**HGD (Homogentisate 1,2-dioxygenase) in Oryctolagus cuniculus**

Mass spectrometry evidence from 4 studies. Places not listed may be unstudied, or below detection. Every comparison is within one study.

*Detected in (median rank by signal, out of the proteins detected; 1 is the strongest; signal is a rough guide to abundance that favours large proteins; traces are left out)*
- liver (Oryctolagus cuniculus with Rabbit haemorrhagic disease virus); #52 of 1200 (1 study)
- liver; #77 of 800 (3 studies, 63 to 78)
- heart left ventricle; #2900 of 4300 (1 study)